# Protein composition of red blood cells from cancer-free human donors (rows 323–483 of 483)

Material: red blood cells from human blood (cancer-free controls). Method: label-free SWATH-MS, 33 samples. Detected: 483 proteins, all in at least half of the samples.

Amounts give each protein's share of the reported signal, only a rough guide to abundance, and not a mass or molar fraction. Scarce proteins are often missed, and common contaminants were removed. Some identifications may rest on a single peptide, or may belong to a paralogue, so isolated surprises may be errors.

STIP1 (Stress-induced-phosphoprotein 1): 22 ppm; CNN2 (Calponin-2): 21 ppm; HADHB (Trifunctional enzyme subunit beta, mitochondrial): 21 ppm; DYSF (Dysferlin): 21 ppm; HMBS (Porphobilinogen deaminase): 21 ppm; FCGR3A (Low affinity immunoglobulin gamma Fc region receptor III-A): 21 ppm; PPIB (Peptidyl-prolyl cis-trans isomerase B): 21 ppm; ATP5MF (ATP synthase F(0) complex subunit f, mitochondrial): 21 ppm; UGGT1 (UDP-glucose:glycoprotein glucosyltransferase 1): 20 ppm; PRKACA (cAMP-dependent protein kinase catalytic subunit alpha): 20 ppm; RPS28 (Small ribosomal subunit protein eS28): 20 ppm; LBR (Delta(14)-sterol reductase LBR): 20 ppm; YWHAB (14-3-3 protein beta/alpha): 20 ppm; RTN3 (Reticulon-3): 20 ppm.
SNRPN (Small nuclear ribonucleoprotein-associated protein N): 19 ppm; RALA (Ras-related protein Ral-A): 19 ppm; PSMB3 (Proteasome subunit beta type-3): 19 ppm; RAP1B (Ras-related protein Rap-1b): 19 ppm; BSG (Basigin): 19 ppm; VDAC2 (Non-selective voltage-gated ion channel VDAC2): 19 ppm; GNB4 (Guanine nucleotide-binding protein subunit beta-4): 18 ppm; YWHAH (14-3-3 protein eta): 18 ppm; CNRIP1 (CB1 cannabinoid receptor-interacting protein 1): 18 ppm; ANXA11 (Annexin A11): 18 ppm; GLO1 (Lactoylglutathione lyase): 18 ppm; PLBD1 (Phospholipase B-like 1): 18 ppm; COL3A1 (Collagen alpha-1(III) chain): 18 ppm; XK (Endoplasmic reticulum membrane adapter protein XK): 17 ppm.
LAMP1 (Lysosome-associated membrane glycoprotein 1): 17 ppm; GNAS (Guanine nucleotide-binding protein G(s) subunit alpha isoforms XLas): 17 ppm; PSMD9 (26S proteasome non-ATPase regulatory subunit 9): 17 ppm; LMAN1 (Protein ERGIC-53): 17 ppm; PPP2R1A (Serine/threonine-protein phosphatase 2A 65 kDa regulatory subunit A alpha isoform): 17 ppm; PA2G4 (Proliferation-associated protein 2G4): 17 ppm; RALB (Ras-related protein Ral-B): 17 ppm; SLC29A1 (Equilibrative nucleoside transporter 1): 17 ppm; IGKV2D-28 (Immunoglobulin kappa variable 2D-28): 17 ppm; C1QC (Complement C1q subcomponent subunit C): 17 ppm; PRPS1 (Ribose-phosphate pyrophosphokinase 1): 17 ppm; CYBRD1 (Plasma membrane ascorbate-dependent reductase CYBRD1): 16 ppm; IGHV3-74 (Immunoglobulin heavy variable 3-74): 16 ppm; RETN (Resistin): 16 ppm.
MYO1F (Unconventional myosin-If): 16 ppm; CD58 (Lymphocyte function-associated antigen 3): 15 ppm; SLC25A5 (ADP/ATP translocase 2): 15 ppm; YWHAG (14-3-3 protein gamma): 15 ppm; VAT1 (Synaptic vesicle membrane protein VAT-1 homolog): 14 ppm; CD9 (CD9 antigen): 14 ppm; APOH (Beta-2-glycoprotein 1): 14 ppm; ATP5PD (ATP synthase peripheral stalk subunit d, mitochondrial): 14 ppm; RHOA (Transforming protein RhoA): 14 ppm; HSPA9 (Stress-70 protein, mitochondrial): 14 ppm; WDR1 (WD repeat-containing protein 1): 14 ppm; APMAP (Adipocyte plasma membrane-associated protein): 14 ppm; WDR77 (Methylosome protein WDR77): 14 ppm; PSMD2 (26S proteasome non-ATPase regulatory subunit 2): 14 ppm.
PDCD6IP (Programmed cell death 6-interacting protein): 14 ppm; CLU (Clusterin): 14 ppm; HNRNPK (Heterogeneous nuclear ribonucleoprotein K): 13 ppm; RAP1A (Ras-related protein Rap-1A): 13 ppm; CD177 (CD177 antigen): 13 ppm; AK9 (Adenylate kinase 9): 13 ppm; ZYX (Zyxin): 13 ppm; ANXA1 (Annexin A1): 12 ppm; PSMC6 (26S proteasome regulatory subunit 10B): 12 ppm; NPEPPS (Puromycin-sensitive aminopeptidase): 12 ppm; ME2 (NAD-dependent malic enzyme, mitochondrial): 12 ppm; PTTG1IP (Pituitary tumor-transforming gene 1 protein-interacting protein): 12 ppm; HNRNPF (Heterogeneous nuclear ribonucleoprotein F): 12 ppm; RAB5B (Ras-related protein Rab-5B): 12 ppm.
RAB11B (Ras-related protein Rab-11B): 12 ppm; HSPA4 (Heat shock 70 kDa protein 4): 12 ppm; VAMP2 (Vesicle-associated membrane protein 2): 12 ppm; CAMP (Cathelicidin antimicrobial peptide): 12 ppm; ATP2A2 (Sarcoplasmic/endoplasmic reticulum calcium ATPase 2): 12 ppm; ATP2A3 (Sarcoplasmic/endoplasmic reticulum calcium ATPase 3): 12 ppm; GOT1 (Aspartate aminotransferase, cytoplasmic): 12 ppm; FCGR3B (Low affinity immunoglobulin gamma Fc region receptor III-B): 11 ppm; ACTR2 (Actin-related protein 2): 11 ppm; PECAM1 (Platelet endothelial cell adhesion molecule): 11 ppm; NAP1L4 (Nucleosome assembly protein 1-like 4): 11 ppm; PSMB2 (Proteasome subunit beta type-2): 11 ppm; HNRNPR (Heterogeneous nuclear ribonucleoprotein R): 11 ppm; MAOB (Amine oxidase [flavin-containing] B): 11 ppm.
ATL3 (Atlastin-3): 11 ppm; F13B (Coagulation factor XIII B chain): 11 ppm; TPM1 (Tropomyosin alpha-1 chain): 10 ppm; AP1B1 (AP-1 complex subunit beta-1): 10 ppm; VAMP8 (Vesicle-associated membrane protein 8): 9.7 ppm; PADI4 (Protein-arginine deiminase type-4): 9.7 ppm; HSD17B4 (Peroxisomal multifunctional enzyme type 2): 9.5 ppm; TUBA8 (Tubulin alpha-8 chain): 9.4 ppm; PGLYRP1 (Peptidoglycan recognition protein 1): 9.4 ppm; TMX1 (Thioredoxin-related transmembrane protein 1): 9.3 ppm; ACSL4 (Long-chain-fatty-acid--CoA ligase 4): 9.3 ppm; PLEK (Pleckstrin): 9.1 ppm; GP9 (Platelet glycoprotein IX): 9.1 ppm; CBR1 (Carbonyl reductase [NADPH] 1): 8.7 ppm.
LAMP2 (Lysosome-associated membrane glycoprotein 2): 8.6 ppm; APEX1 (DNA repair nuclease/redox regulator APEX1): 8.4 ppm; CP (Ceruloplasmin): 8.4 ppm; MACROH2A1 (Core histone macro-H2A.1): 8.2 ppm; ARPC5 (Actin-related protein 2/3 complex subunit 5): 8.2 ppm; RNASE2 (Non-secretory ribonuclease): 8.1 ppm; G6PD (Glucose-6-phosphate 1-dehydrogenase): 8 ppm; HLA-A (HLA class I histocompatibility antigen, A alpha chain): 8 ppm; RAB5C (Ras-related protein Rab-5C): 7.9 ppm; GNA13 (Guanine nucleotide-binding protein subunit alpha-13): 7.7 ppm; H3-3A (Histone H3.3): 7.7 ppm; ERP29 (Endoplasmic reticulum resident protein 29): 7.3 ppm; H1-5 (Histone H1.5): 7 ppm; DDX39B (Spliceosome RNA helicase DDX39B): 6.8 ppm.
CHIT1 (Chitotriosidase-1): 6.7 ppm; PRDX3 (Thioredoxin-dependent peroxide reductase, mitochondrial): 6.7 ppm; ARPC1B (Actin-related protein 2/3 complex subunit 1B): 6.7 ppm; SLC2A3 (Solute carrier family 2, facilitated glucose transporter member 3): 6.6 ppm; PAICS (Bifunctional phosphoribosylaminoimidazole carboxylase/phosphoribosylaminoimidazole succinocarboxamide synthetase): 6.5 ppm; PRKACB (cAMP-dependent protein kinase catalytic subunit beta): 6.4 ppm; CHMP6 (Charged multivesicular body protein 6): 6.1 ppm; HADHA (Trifunctional enzyme subunit alpha, mitochondrial): 6.1 ppm; AP2A1 (AP-2 complex subunit alpha-1): 5.8 ppm; NAP1L1 (Nucleosome assembly protein 1-like 1): 5.7 ppm; MSN (Moesin): 5.3 ppm; VASP (Vasodilator-stimulated phosphoprotein): 5.1 ppm; RPLP0P6 (Putative ribosomal protein uL10-like): 5.1 ppm; EIF2S1 (Eukaryotic translation initiation factor 2 subunit 1): 4.7 ppm.
CEACAM1 (Cell adhesion molecule CEACAM1): 4.5 ppm; ATP6V0D1 (V-type proton ATPase subunit d 1): 4.4 ppm; CPT1A (Carnitine O-palmitoyltransferase 1, liver isoform): 4.3 ppm; MYL6 (Myosin light polypeptide 6): 4.2 ppm; SCMH1 (Polycomb protein SCMH1): 4.1 ppm; UNC13D (Protein unc-13 homolog D): 4 ppm; ABCG2 (Broad substrate specificity ATP-binding cassette transporter ABCG2): 4 ppm; LIMS1 (LIM and senescent cell antigen-like-containing domain protein 1): 4 ppm; ITGA6 (Integrin alpha-6): 3.8 ppm; RHCE (Blood group Rh(CE) polypeptide): 3.7 ppm; PLSCR1 (Phospholipid scramblase 1): 3.6 ppm; ACHE (Acetylcholinesterase): 3.4 ppm; PHB2 (Prohibitin-2): 3.4 ppm; CD226 (CD226 antigen): 3.3 ppm.
SH3BGRL2 (SH3 domain-binding glutamic acid-rich-like protein 2): 3.3 ppm; PLSCR4 (Phospholipid scramblase 4): 3.2 ppm; SLC25A3 (Solute carrier family 25 member 3): 2.9 ppm; RAC2 (Ras-related C3 botulinum toxin substrate 2): 2.9 ppm; PRKAR1A (cAMP-dependent protein kinase type I-alpha regulatory subunit): 2.8 ppm; PHB1 (Prohibitin 1): 2.6 ppm; ALOX5AP (Arachidonate 5-lipoxygenase-activating protein): 2.6 ppm; MPDU1 (Mannose-P-dolichol utilization defect 1 protein): 2.5 ppm; PRG3 (Proteoglycan 3): 2.3 ppm; CYCS (Cytochrome c): 2.1 ppm; C2CD2L (Phospholipid transfer protein C2CD2L): 1.7 ppm; ALDH16A1 (Aldehyde dehydrogenase family 16 member A1): 1.6 ppm; SEMA7A (Semaphorin-7A): 1.5 ppm; HNRNPAB (Heterogeneous nuclear ribonucleoprotein A/B): 1.5 ppm.
EEF1G (Elongation factor 1-gamma): 1.4 ppm; BANF1 (Barrier-to-autointegration factor): 1.3 ppm; RPS7 (Small ribosomal subunit protein eS7): 1.2 ppm; SLC4A3 (Anion exchange protein 3): 1.1 ppm; RPS10 (Small ribosomal subunit protein eS10): 0.87 ppm; LTA4H (Leukotriene A-4 hydrolase): 0.7 ppm; RPL15 (Large ribosomal subunit protein eL15): 0.56 ppm.